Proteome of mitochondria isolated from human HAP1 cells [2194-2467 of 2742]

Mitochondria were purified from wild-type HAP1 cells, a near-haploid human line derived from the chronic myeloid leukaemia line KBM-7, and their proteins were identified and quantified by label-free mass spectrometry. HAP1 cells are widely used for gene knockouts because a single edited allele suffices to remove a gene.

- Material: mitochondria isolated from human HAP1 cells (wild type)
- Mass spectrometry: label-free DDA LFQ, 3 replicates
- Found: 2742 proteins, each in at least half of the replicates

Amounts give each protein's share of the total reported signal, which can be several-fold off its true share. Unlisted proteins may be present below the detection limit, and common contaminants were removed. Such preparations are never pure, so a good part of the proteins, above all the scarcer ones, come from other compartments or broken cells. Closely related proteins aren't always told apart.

- EPHB4 (Ephrin type-B receptor 4)	28 ppm, annotated in: cell membrane
- ZYX (Zyxin)	27 ppm, annotated in: cytoplasm and cytoskeleton
- NUP153 (Nuclear pore complex protein Nup153)	27 ppm, annotated in: nucleus and nuclear pore complex
- COPS4 (COP9 signalosome complex subunit 4)	27 ppm, annotated in: cytoplasm and nucleus
- ARID2 (AT-rich interactive domain-containing protein 2)	27 ppm, detected in 2 of 3, annotated in: nucleus
- PFN2 (Profilin-2)	27 ppm, detected in 2 of 3, annotated in: cytoplasm and cytoskeleton
- LSM12 (Protein LSM12)	27 ppm, annotated in: cytoplasm
- COPS6 (COP9 signalosome complex subunit 6)	27 ppm, detected in 2 of 3, annotated in: nucleus and cytoplasm
- NUP107 (Nuclear pore complex protein Nup107)	27 ppm, annotated in: nucleus and nuclear pore complex
- CDKAL1 (Threonylcarbamoyladenosine tRNA methylthiotransferase)	27 ppm, annotated in: endoplasmic reticulum
- ABHD12 (Lysophosphatidylserine lipase ABHD12)	27 ppm, annotated in: endoplasmic reticulum
- INCENP (Inner centromere protein)	27 ppm, detected in 2 of 3, annotated in: nucleus and chromosome
- RBM14 (RNA-binding protein 14)	27 ppm, annotated in: nucleus and nucleolus
- CETN2 (Centrin-2)	27 ppm, annotated in: cytoplasm and cytoskeleton
- RANBP2 (E3 SUMO-protein ligase RanBP2)	27 ppm, annotated in: nucleus and nuclear pore complex
- CEP55 (Centrosomal protein of 55 kDa)	27 ppm, annotated in: cytoplasm and cytoskeleton
- TCOF1 (Treacle protein)	27 ppm, annotated in: nucleus and nucleolus
- SIRT3 (NAD-dependent protein deacetylase sirtuin-3, mitochondrial)	27 ppm, detected in 2 of 3, annotated in: mitochondrion
- TWF1 (Twinfilin-1)	27 ppm, annotated in: cytoplasm and cytoskeleton
- BMPR1A (Bone morphogenetic protein receptor type-1A)	27 ppm, detected in 2 of 3, annotated in: cell membrane and cell surface
- SEL1L (Protein sel-1 homolog 1)	27 ppm, annotated in: endoplasmic reticulum
- PTP4A2 (Protein tyrosine phosphatase type IVA 2)	27 ppm, annotated in: cell membrane and early endosome
- POLR2E (DNA-directed RNA polymerases I, II, and III subunit RPABC1)	27 ppm, detected in 2 of 3, annotated in: nucleus and nucleolus
- EFR3A (Protein EFR3 homolog A)	27 ppm, annotated in: cell membrane and cytoplasm
- SELENOO (Protein adenylyltransferase SelO, mitochondrial)	26 ppm, detected in 2 of 3, annotated in: mitochondrion
- RRAGC/RRAGD (Ras-related GTP-binding protein C)	26 ppm, annotated in: cytoplasm and nucleus
- KIDINS220 (Kinase D-interacting substrate of 220 kDa)	26 ppm, annotated in: membrane and late endosome
- TPP1 (Tripeptidyl-peptidase 1)	26 ppm, detected in 2 of 3, annotated in: lysosome and melanosome
- SMARCA4 (SWI/SNF-related matrix-associated actin-dependent regulator of chromatin subfamily A member 4)	26 ppm, annotated in: nucleus
- YKT6 (Synaptobrevin homolog YKT6)	26 ppm, annotated in: cytoplasm and cytosol
- SIL1 (Nucleotide exchange factor SIL1)	26 ppm, annotated in: endoplasmic reticulum
- SLC18B1 (MFS-type transporter SLC18B1)	26 ppm, annotated in: cytoplasmic vesicle and secretory vesicle membrane
- SLC4A2 (Anion exchange protein 2)	26 ppm, detected in 2 of 3, annotated in: apical cell membrane and basolateral cell membrane
- CEBPZ (CCAAT/enhancer-binding protein zeta)	26 ppm, annotated in: nucleus
- VMA12 (Vacuolar ATPase assembly protein VMA12)	26 ppm, annotated in: cytoplasmic vesicle and copi-coated vesicle membrane
- ARHGAP17 (Rho GTPase-activating protein 17)	26 ppm, annotated in: membrane and cytoplasm
- BPNT2 (Golgi-resident adenosine 3',5'-bisphosphate 3'-phosphatase)	26 ppm, annotated in: Golgi
- USP5 (Ubiquitin carboxyl-terminal hydrolase 5)	26 ppm, annotated in: cytoplasm and stress granule
- PDLIM5 (PDZ and LIM domain protein 5)	26 ppm, annotated in: postsynaptic density and presynapse
- AP3D1 (AP-3 complex subunit delta-1)	26 ppm, annotated in: cytoplasm and Golgi
- CNPY3 (Protein canopy homolog 3)	26 ppm, annotated in: endoplasmic reticulum
- FAM50A/FAM50B (Protein FAM50A)	26 ppm, annotated in: nucleus
- TNPO3 (Transportin-3)	26 ppm, detected in 2 of 3, annotated in: nucleus and cytoplasm
- GOLIM4 (Golgi integral membrane protein 4)	26 ppm, annotated in: Golgi and endosome membrane
- RNASEH1 (Ribonuclease H1)	26 ppm, annotated in: cytoplasm
- NAMPT (Nicotinamide phosphoribosyltransferase)	25 ppm, annotated in: nucleus and cytoplasm
- QTRT1 (Queuine tRNA-ribosyltransferase catalytic subunit 1)	25 ppm, detected in 2 of 3, annotated in: cytoplasm and mitochondrion
- YY1 (Transcriptional repressor protein YY1)	25 ppm, detected in 2 of 3, annotated in: nucleus
- TRMT5 (tRNA (guanine(37)-N(1))-methyltransferase)	25 ppm, annotated in: mitochondrion and nucleus
- NDRG3 (Protein NDRG3)	25 ppm, detected in 2 of 3
- CHAF1B (Chromatin assembly factor 1 subunit B)	25 ppm, annotated in: nucleus and cytoplasm
- KIRREL1 (Kin of IRRE-like protein 1)	25 ppm, detected in 2 of 3, annotated in: cell membrane
- NBAS (NBAS subunit of NRZ tethering complex)	25 ppm, annotated in: cytoplasm and endoplasmic reticulum
- RRP1B (Ribosomal RNA processing protein 1 homolog B)	25 ppm, annotated in: nucleus and nucleolus
- PDIA5 (Protein disulfide-isomerase A5)	25 ppm, annotated in: endoplasmic reticulum
- VPS45 (Vacuolar protein sorting-associated protein 45)	25 ppm, annotated in: Golgi and endosome membrane
- HUWE1 (E3 ubiquitin-protein ligase HUWE1)	25 ppm, annotated in: cytoplasm and nucleus
- METAP1D (Methionine aminopeptidase 1D, mitochondrial)	25 ppm, annotated in: mitochondrion
- PTBP2 (Polypyrimidine tract-binding protein 2)	25 ppm, annotated in: nucleus
- PLIN3 (Perilipin-3)	25 ppm, annotated in: lipid droplet and endosome membrane
- DHFR (Dihydrofolate reductase)	25 ppm, annotated in: mitochondrion and cytoplasm
- STARD3NL (STARD3 N-terminal-like protein)	25 ppm, detected in 2 of 3, annotated in: late endosome membrane
- COPE (Coatomer subunit epsilon)	25 ppm, annotated in: cytoplasm and Golgi
- POLR2B (DNA-directed RNA polymerase II subunit RPB2)	25 ppm, annotated in: nucleus
- CNOT1 (CCR4-NOT transcription complex subunit 1)	25 ppm, annotated in: cytoplasm and p-body
- APRT (Adenine phosphoribosyltransferase)	25 ppm, annotated in: cytoplasm
- SLC19A2 (Thiamine transporter 1)	25 ppm, detected in 2 of 3, annotated in: cell membrane
- AP1G1 (AP-1 complex subunit gamma-1)	25 ppm, annotated in: Golgi and cytoplasmic vesicle
- USP7 (Ubiquitin carboxyl-terminal hydrolase 7)	25 ppm, annotated in: nucleus and cytoplasm
- RAB31 (Ras-related protein Rab-31)	24 ppm, annotated in: Golgi and early endosome
- CLNS1A (Methylosome subunit pICln)	24 ppm, detected in 2 of 3, annotated in: cytoplasm and cytosol
- ABCC4 (ATP-binding cassette sub-family C member 4)	24 ppm, annotated in: basolateral cell membrane and apical cell membrane
- YTHDF3 (YTH domain-containing family protein 3)	24 ppm, annotated in: cytoplasm and cytosol
- B4GAT1 (Beta-1,4-glucuronyltransferase 1)	24 ppm, annotated in: Golgi
- DNAJC7 (DnaJ homolog subfamily C member 7)	24 ppm, annotated in: cytoplasm and nucleus
- SRRM2 (Serine/arginine repetitive matrix protein 2)	24 ppm, annotated in: nucleus
- OCC1 (Overexpressed in colon carcinoma 1 protein)	24 ppm, detected in 2 of 3
- MORF4L1 (Mortality factor 4-like protein 1)	24 ppm, annotated in: nucleus
- C2CD2 (C2 domain-containing protein 2)	24 ppm, annotated in: membrane
- ANLN (Anillin)	24 ppm, annotated in: nucleus and cytoplasm
- AKR1A1 (Aldo-keto reductase family 1 member A1)	24 ppm, annotated in: cytoplasm and cytosol
- GUK1 (Guanylate kinase)	24 ppm, annotated in: photoreceptor inner segment and cytoplasm
- VPS13C (Intermembrane lipid transfer protein VPS13C)	24 ppm, annotated in: mitochondrion and lipid droplet
- PDCD10 (Programmed cell death protein 10)	24 ppm, detected in 2 of 3, annotated in: cytoplasm and Golgi
- DPP3 (Dipeptidyl peptidase 3)	24 ppm, annotated in: cytoplasm and cytosol
- PNN (Pinin)	24 ppm, detected in 2 of 3, annotated in: nucleus and cell junction
- ARMT1 (Damage-control phosphatase ARMT1)	24 ppm, detected in 2 of 3
- IQGAP3 (Ras GTPase-activating-like protein IQGAP3)	24 ppm, detected in 2 of 3
- HDGFL2 (Hepatoma-derived growth factor-related protein 2)	24 ppm, annotated in: nucleus and cytoplasm
- BAIAP2 (BAR/IMD domain-containing adapter protein 2)	24 ppm, annotated in: cytoplasm and membrane
- CMTM6 (CKLF-like MARVEL transmembrane domain-containing protein 6)	24 ppm, detected in 2 of 3, annotated in: cell membrane and early endosome membrane
- CLU (Clusterin)	24 ppm, detected in 2 of 3, annotated in: secreted and cytoplasm
- NUDT6 (Nucleoside diphosphate-linked moiety X motif 6)	24 ppm, annotated in: cytoplasm and nucleus
- BCL2L12 (Bcl-2-like protein 12)	24 ppm, detected in 2 of 3
- PRPF6 (Pre-mRNA-processing factor 6)	24 ppm, annotated in: nucleus and nucleoplasm
- THG1L (Probable tRNA(His) guanylyltransferase)	24 ppm, annotated in: cytoplasm and mitochondrion
- PYM1 (Partner of Y14 and mago)	24 ppm, annotated in: cytoplasm and nucleus
- MSI1 (RNA-binding protein Musashi homolog 1)	24 ppm, annotated in: cytoplasm and nucleus
- COASY (Bifunctional coenzyme A synthase)	24 ppm, detected in 2 of 3, annotated in: cytoplasm and mitochondrion
- TRMT2B (tRNA (uracil-5-)-methyltransferase homolog B)	24 ppm, detected in 2 of 3, annotated in: mitochondrion
- DNTTIP2 (Deoxynucleotidyltransferase terminal-interacting protein 2)	24 ppm, annotated in: nucleus and nucleolus
- NSFL1C (NSFL1 cofactor p47)	24 ppm, annotated in: nucleus and Golgi
- STK11IP (Serine/threonine-protein kinase 11-interacting protein)	24 ppm, annotated in: cytoplasm
- SEMA6A (Semaphorin-6A)	24 ppm, detected in 2 of 3, annotated in: cell membrane
- FLNC (Filamin-C)	24 ppm, annotated in: cytoplasm and membrane
- CDK2/CDK3 (Cyclin-dependent kinase 2)	24 ppm, detected in 2 of 3, annotated in: cytoplasm and cytoskeleton
- SYVN1 (E3 ubiquitin-protein ligase synoviolin)	24 ppm, annotated in: endoplasmic reticulum
- LETMD1 (LETM1 domain-containing protein 1)	23 ppm, annotated in: mitochondrion and nucleus
- BYSL (Bystin)	23 ppm, annotated in: cytoplasm and nucleus
- PUM1 (Pumilio homolog 1)	23 ppm, annotated in: cytoplasm and p-body
- RSU1 (Ras suppressor protein 1)	23 ppm
- SMARCC1 (SWI/SNF complex subunit SMARCC1)	23 ppm, annotated in: nucleus and cytoplasm
- RNF130 (E3 ubiquitin-protein ligase RNF130)	23 ppm, detected in 2 of 3, annotated in: membrane and cytoplasm
- PUSL1 (tRNA pseudouridine synthase-like 1)	23 ppm, detected in 2 of 3
- RRP9 (U3 small nucleolar RNA-interacting protein 2)	23 ppm, annotated in: nucleus and nucleolus
- CLASP2 (CLIP-associating protein 2)	23 ppm, detected in 2 of 3, annotated in: cytoplasm and cytoskeleton
- ITPR2 (Inositol 1,4,5-trisphosphate-gated calcium channel ITPR2)	23 ppm, annotated in: endoplasmic reticulum and cytoplasmic vesicle
- CDCA8 (Borealin)	23 ppm, annotated in: nucleus and nucleolus
- SNX5 (Sorting nexin-5)	23 ppm, annotated in: endosome and early endosome
- MYO19 (Unconventional myosin-XIX)	23 ppm, annotated in: mitochondrion and cytoplasm
- NUP188 (Nucleoporin NUP188)	23 ppm, annotated in: nucleus and nuclear pore complex
- COPS8 (COP9 signalosome complex subunit 8)	23 ppm, detected in 2 of 3, annotated in: cytoplasm and nucleus
- SMAD2/SMAD3/SMAD9 (Mothers against decapentaplegic homolog 2)	23 ppm, annotated in: cytoplasm and nucleus
- RBPJ (Recombining binding protein suppressor of hairless)	23 ppm, detected in 2 of 3, annotated in: nucleus and cytoplasm
- NAT10 (RNA cytidine acetyltransferase)	23 ppm, annotated in: nucleus and nucleolus
- PRRC2A (Protein PRRC2A)	23 ppm, annotated in: cytoplasm and nucleus
- SON (Protein SON)	23 ppm, annotated in: nucleus
- WASF2 (Actin-binding protein WASF2)	23 ppm, annotated in: cytoplasm and cytoskeleton
- SLC26A2 (Sulfate transporter)	23 ppm, detected in 2 of 3, annotated in: cell membrane and apical cell membrane
- IGF2BP2 (Insulin-like growth factor 2 mRNA-binding protein 2)	23 ppm, annotated in: nucleus and cytoplasm
- RFC1 (Replication factor C subunit 1)	23 ppm, annotated in: nucleus
- MTFMT (Methionyl-tRNA formyltransferase, mitochondrial)	23 ppm, annotated in: mitochondrion
- ITCH (E3 ubiquitin-protein ligase Itchy homolog)	23 ppm, annotated in: cell membrane and cytoplasm
- ERLEC1 (Endoplasmic reticulum lectin 1)	23 ppm, annotated in: endoplasmic reticulum
- PBK (Lymphokine-activated killer T-cell-originated protein kinase)	23 ppm
- EEA1 (Early endosome antigen 1)	22 ppm, annotated in: cytoplasm and early endosome membrane
- IFNGR1 (Interferon gamma receptor 1)	22 ppm, detected in 2 of 3, annotated in: cell membrane
- PNPLA8 (Calcium-independent phospholipase A2-gamma)	22 ppm, annotated in: endoplasmic reticulum and mitochondrion
- USP9X (Ubiquitin carboxyl-terminal hydrolase 9X)	22 ppm, annotated in: cytoplasm and cytosol
- GPM6A (Neuronal membrane glycoprotein M6-a)	22 ppm, annotated in: cell membrane and cell projection
- PRPS2 (Ribose-phosphate pyrophosphokinase 2)	22 ppm, detected in 2 of 3
- CHORDC1 (Cysteine and histidine-rich domain-containing protein 1)	22 ppm
- RAB12 (Ras-related protein Rab-12)	22 ppm, annotated in: recycling endosome membrane and lysosome
- OSBP (Oxysterol-binding protein 1)	22 ppm, annotated in: cytoplasm and cytosol
- SEC24C (Protein transport protein Sec24C)	22 ppm, annotated in: cytoplasmic vesicle and copii-coated vesicle membrane
- AP3M1/AP3M2 (AP-3 complex subunit mu-1)	22 ppm, annotated in: Golgi and cytoplasmic vesicle membrane
- CFL2 (Cofilin-2)	22 ppm, detected in 2 of 3, annotated in: nucleus and cytoplasm
- CYFIP2 (Cytoplasmic FMR1-interacting protein 2)	22 ppm, annotated in: cytoplasm and nucleus
- PACSIN3 (Protein kinase C and casein kinase substrate in neurons protein 3)	22 ppm, detected in 2 of 3, annotated in: cytoplasm and cell membrane
- RPIA (Ribose-5-phosphate isomerase)	22 ppm
- HIP1 (Huntingtin-interacting protein 1)	22 ppm, detected in 2 of 3, annotated in: cytoplasm and nucleus
- COQ2 (4-hydroxybenzoate polyprenyltransferase, mitochondrial)	22 ppm, detected in 2 of 3, annotated in: mitochondrion
- GET3 (ATPase GET3)	22 ppm, detected in 2 of 3, annotated in: cytoplasm and endoplasmic reticulum
- LRRC47 (Leucine-rich repeat-containing protein 47)	22 ppm
- EIF2D (Eukaryotic translation initiation factor 2D)	22 ppm, annotated in: cytoplasm
- PSMG1 (Proteasome assembly chaperone 1)	22 ppm, annotated in: cytoplasm and endoplasmic reticulum
- KLC1 (Kinesin light chain 1)	22 ppm, annotated in: cell projection and growth cone
- UBE2I (SUMO-conjugating enzyme UBC9)	22 ppm, detected in 2 of 3, annotated in: nucleus and cytoplasm
- GIGYF2 (GRB10-interacting GYF protein 2)	22 ppm
- DNAJC13 (DnaJ homolog subfamily C member 13)	22 ppm, annotated in: early endosome and early endosome membrane
- FN3K (Fructosamine-3-kinase)	22 ppm, detected in 2 of 3
- THOC2 (THO complex subunit 2)	22 ppm, annotated in: nucleus and cytoplasm
- CNNM4 (Metal transporter CNNM4)	21 ppm, annotated in: cell membrane
- CUL4B (Cullin-4B)	21 ppm, annotated in: cytoplasm and nucleus
- USO1 (General vesicular transport factor p115)	21 ppm, annotated in: cytoplasm and cytosol
- MAD2L1 (Mitotic spindle assembly checkpoint protein MAD2A)	21 ppm, annotated in: nucleus and chromosome
- ACTL8 (Actin-like protein 8)	21 ppm, annotated in: cytoplasm and cytoskeleton
- ADAR (Double-stranded RNA-specific adenosine deaminase)	21 ppm, annotated in: cytoplasm and nucleus
- FAM234A (Protein FAM234A)	21 ppm, annotated in: membrane
- LRRC8A (Volume-regulated anion channel subunit LRRC8A)	21 ppm, annotated in: cell membrane and lysosome
- GPS1 (COP9 signalosome complex subunit 1)	21 ppm, detected in 2 of 3, annotated in: cytoplasm and nucleus
- GSTO1 (Glutathione S-transferase omega-1)	21 ppm, annotated in: cytoplasm and cytosol
- SHC1 (SHC-transforming protein 1)	21 ppm, detected in 2 of 3, annotated in: cytoplasm and cell junction
- D2HGDH (D-2-hydroxyglutarate dehydrogenase, mitochondrial)	21 ppm, annotated in: mitochondrion
- STX10 (Syntaxin-10)	21 ppm, annotated in: Golgi
- CREB1 (Cyclic AMP-responsive element-binding protein 1)	21 ppm, detected in 2 of 3, annotated in: nucleus
- NUP98 (Nuclear pore complex protein Nup98-Nup96)	21 ppm, annotated in: nucleus and nuclear pore complex
- SPAG5 (Sperm-associated antigen 5)	21 ppm, annotated in: cytoplasm and cytoskeleton
- SRSF10/SRSF12 (Serine/arginine-rich splicing factor 10)	21 ppm, annotated in: nucleus and cytoplasm
- RETREG3 (Reticulophagy regulator 3)	21 ppm, annotated in: endoplasmic reticulum
- APTX (Aprataxin)	21 ppm, annotated in: nucleus and nucleoplasm
- PYGL (Glycogen phosphorylase, liver form)	21 ppm, annotated in: cytoplasm and cytosol
- LSG1 (Large subunit GTPase 1 homolog)	21 ppm, annotated in: cytoplasm and endoplasmic reticulum
- RFC5 (Replication factor C subunit 5)	21 ppm, detected in 2 of 3, annotated in: nucleus
- PPAT (Amidophosphoribosyltransferase)	21 ppm
- LTA4H (Leukotriene A-4 hydrolase)	21 ppm, detected in 2 of 3, annotated in: cytoplasm
- UCK2 (Uridine-cytidine kinase 2)	21 ppm
- USP10 (Ubiquitin carboxyl-terminal hydrolase 10)	21 ppm, annotated in: cytoplasm and nucleus
- MAPK1 (Mitogen-activated protein kinase 1)	21 ppm, annotated in: cytoplasm and cytoskeleton
- MTERF1 (Transcription termination factor 1, mitochondrial)	20 ppm, detected in 2 of 3, annotated in: mitochondrion
- TMEM230 (Transmembrane protein 230)	20 ppm, detected in 2 of 3, annotated in: membrane and Golgi
- RAB3B (Ras-related protein Rab-3B)	20 ppm, annotated in: cell membrane and Golgi
- ZMYM3 (Zinc finger MYM-type protein 3)	20 ppm, annotated in: nucleus
- METAP2 (Methionine aminopeptidase 2)	20 ppm, annotated in: cytoplasm
- GLYR1 (Cytokine-like nuclear factor N-PAC)	20 ppm, annotated in: nucleus and chromosome
- DIAPH1 (Protein diaphanous homolog 1)	20 ppm, annotated in: cell membrane and cell projection
- CSTF1 (Cleavage stimulation factor subunit 1)	20 ppm, detected in 2 of 3, annotated in: nucleus
- SERPINB9 (Serpin B9)	20 ppm, annotated in: cytoplasm
- NUDT1 (Oxidized purine nucleoside triphosphate hydrolase)	20 ppm, annotated in: cytoplasm and cytosol
- ZC3HAV1L (Zinc finger CCCH-type antiviral protein 1-like)	20 ppm, detected in 2 of 3
- INPP5A (Inositol polyphosphate-5-phosphatase A)	20 ppm, annotated in: cell membrane and cell projection
- PHYH (Phytanoyl-CoA dioxygenase, peroxisomal)	20 ppm, detected in 2 of 3, annotated in: peroxisome
- NME3 (Nucleoside diphosphate kinase 3)	20 ppm, annotated in: mitochondrion and cytoplasm
- CLYBL (Citramalyl-CoA lyase, mitochondrial)	20 ppm, detected in 2 of 3, annotated in: mitochondrion
- GIPC1 (PDZ domain-containing protein GIPC1)	20 ppm, annotated in: cytoplasm and membrane
- SIN3A (Paired amphipathic helix protein Sin3a)	20 ppm, annotated in: nucleus and nucleolus
- CPSF3 (Cleavage and polyadenylation specificity factor subunit 3)	20 ppm, annotated in: nucleus
- NOSIP (Nitric oxide synthase-interacting protein)	20 ppm, annotated in: cytoplasm and nucleus
- AP3B1 (AP-3 complex subunit beta-1)	20 ppm, detected in 2 of 3, annotated in: cytoplasmic vesicle and clathrin-coated vesicle membrane
- MPRIP (Myosin phosphatase Rho-interacting protein)	20 ppm, annotated in: cytoplasm and cytoskeleton
- PES1 (Pescadillo homolog)	20 ppm, annotated in: nucleus and nucleolus
- KEAP1 (Kelch-like ECH-associated protein 1)	20 ppm, detected in 2 of 3, annotated in: cytoplasm and nucleus
- TMEM59 (Transmembrane protein 59)	20 ppm, detected in 2 of 3, annotated in: late endosome membrane and lysosome
- TSG101 (Tumor susceptibility gene 101 protein)	20 ppm, detected in 2 of 3, annotated in: cytoplasm and early endosome membrane
- DUSP9 (Dual specificity protein phosphatase 9)	20 ppm, annotated in: cytoplasm
- NES (Nestin)	20 ppm
- GRB2 (Growth factor receptor-bound protein 2)	20 ppm, annotated in: nucleus and cytoplasm
- CAPN1 (Calpain-1 catalytic subunit)	20 ppm, detected in 2 of 3, annotated in: cytoplasm and cell membrane
- HEATR1 (HEAT repeat-containing protein 1)	20 ppm, detected in 2 of 3, annotated in: nucleus and nucleolus
- SMU1 (WD40 repeat-containing protein SMU1)	20 ppm, annotated in: cytoplasm and nucleus
- RAB11FIP1 (Rab11 family-interacting protein 1)	20 ppm, annotated in: recycling endosome and cytoplasmic vesicle
- COPZ1 (Coatomer subunit zeta-1)	19 ppm, annotated in: cytoplasm and Golgi
- EBNA1BP2 (Probable rRNA-processing protein EBP2)	19 ppm, annotated in: nucleus and nucleolus
- NUSAP1 (Nucleolar and spindle-associated protein 1)	19 ppm, annotated in: cytoplasm and nucleus
- DDAH1 (N(G),N(G)-dimethylarginine dimethylaminohydrolase 1)	19 ppm, detected in 2 of 3
- SLC27A3 (Long-chain fatty acid transport protein 3)	19 ppm, annotated in: mitochondrion
- PIEZO1 (Piezo-type mechanosensitive ion channel component 1)	19 ppm, detected in 2 of 3, annotated in: endoplasmic reticulum and cell membrane
- SH3PXD2B (SH3 and PX domain-containing protein 2B)	19 ppm, annotated in: cytoplasm and cell projection
- STAU2 (Double-stranded RNA-binding protein Staufen homolog 2)	19 ppm, annotated in: cytoplasm and nucleus
- ADAM17 (Disintegrin and metalloproteinase domain-containing protein 17)	19 ppm, detected in 2 of 3, annotated in: cell membrane
- EIF5 (Eukaryotic translation initiation factor 5)	19 ppm, detected in 2 of 3, annotated in: cytoplasm
- ANO10 (Anoctamin-10)	19 ppm, detected in 2 of 3, annotated in: cell membrane
- CAST (Calpastatin)	19 ppm
- NUP54 (Nucleoporin p54)	19 ppm, annotated in: nucleus and nuclear pore complex
- VEZT (Vezatin)	19 ppm, detected in 2 of 3, annotated in: cell membrane and cell projection
- LRRC8E (Volume-regulated anion channel subunit LRRC8E)	19 ppm, detected in 2 of 3, annotated in: cell membrane and endoplasmic reticulum
- SLC12A7 (Solute carrier family 12 member 7)	19 ppm, detected in 2 of 3, annotated in: cell membrane
- COPS3 (COP9 signalosome complex subunit 3)	19 ppm, annotated in: cytoplasm and nucleus
- FMR1 (Fragile X messenger ribonucleoprotein 1)	19 ppm, annotated in: cytoplasm and cytoplasmic ribonucleoprotein granule
- NDUFAF5 (Arginine-hydroxylase NDUFAF5, mitochondrial)	19 ppm, annotated in: mitochondrion
- EPS15L1 (Epidermal growth factor receptor substrate 15-like 1)	19 ppm, annotated in: cell membrane and nucleus
- PELP1 (Proline-, glutamic acid- and leucine-rich protein 1)	19 ppm, annotated in: nucleus and nucleolus
- MBLAC2 (Acyl-coenzyme A thioesterase MBLAC2)	19 ppm, annotated in: endoplasmic reticulum and cell membrane
- YIPF3 (Protein YIPF3)	19 ppm, annotated in: cell membrane and cytoplasm
- GTF2F1 (General transcription factor IIF subunit 1)	19 ppm, annotated in: nucleus
- APLP2 (Amyloid beta precursor like protein 2)	19 ppm, detected in 2 of 3, annotated in: cell membrane and nucleus
- PARVB (Beta-parvin)	18 ppm, annotated in: cell junction and focal adhesion
- ALG10B/ALG10 (Dol-P-Glc:Glc(2)Man(9)GlcNAc(2)-PP-Dol alpha-1,2-glucosyltransferase)	18 ppm, annotated in: endoplasmic reticulum
- MTREX (Exosome RNA helicase MTR4)	18 ppm, annotated in: nucleus and nucleoplasm
- OXSR1 (Serine/threonine-protein kinase OSR1)	18 ppm, annotated in: cytoplasm
- NUP214 (Nuclear pore complex protein Nup214)	18 ppm, annotated in: nucleus and nuclear pore complex
- SPG21 (Maspardin)	18 ppm, annotated in: cytoplasm and cytosol
- LRWD1 (Leucine-rich repeat and WD repeat-containing protein 1)	18 ppm, annotated in: nucleus and chromosome
- PPP6R3 (Serine/threonine-protein phosphatase 6 regulatory subunit 3)	18 ppm, annotated in: cytoplasm and nucleus
- PEX16 (Peroxisomal membrane protein PEX16)	18 ppm, detected in 2 of 3, annotated in: peroxisome
- GEMIN5 (Gem-associated protein 5)	18 ppm, annotated in: nucleus and nucleoplasm
- LRRFIP1 (Leucine-rich repeat flightless-interacting protein 1)	18 ppm, annotated in: nucleus and cytoplasm
- CYP2S1 (Cytochrome P450 2S1)	18 ppm, annotated in: endoplasmic reticulum and microsome membrane
- SAE1 (SUMO-activating enzyme subunit 1)	18 ppm, annotated in: nucleus
- SNX17 (Sorting nexin-17)	18 ppm, annotated in: cytoplasm and early endosome
- PREP (Prolyl endopeptidase)	18 ppm, annotated in: cytoplasm
- CLN5 (Bis(monoacylglycero)phosphate synthase CLN5)	18 ppm, detected in 2 of 3, annotated in: lysosome and membrane
- ADPRS (ADP-ribosylhydrolase ARH3)	18 ppm, detected in 2 of 3, annotated in: nucleus and cytoplasm
- NIT2 (Omega-amidase NIT2)	18 ppm, annotated in: cytoplasm
- PGM2 (Phosphopentomutase)	18 ppm, annotated in: cytoplasm and cytosol
- PAFAH1B1 (Platelet-activating factor acetylhydrolase IB subunit beta)	18 ppm, detected in 2 of 3, annotated in: cytoplasm and cytoskeleton
- GTPBP1 (GTP-binding protein 1)	18 ppm, detected in 2 of 3, annotated in: cytoplasm
- MRM2 (rRNA methyltransferase 2, mitochondrial)	18 ppm, detected in 2 of 3, annotated in: mitochondrion
- SNX27 (Sorting nexin-27)	18 ppm, annotated in: early endosome membrane and cytoplasm
- NOCT (Nocturnin)	18 ppm, detected in 2 of 3, annotated in: cytoplasm and nucleus
- WDR75 (WD repeat-containing protein 75)	18 ppm, annotated in: nucleus and nucleolus
- CACNA2D2 (Voltage-dependent calcium channel subunit alpha-2/delta-2)	18 ppm, annotated in: membrane
- DAZAP1 (DAZ-associated protein 1)	18 ppm, detected in 2 of 3, annotated in: cytoplasm and nucleus
- ZNF609 (Zinc finger protein 609)	18 ppm, detected in 2 of 3, annotated in: nucleus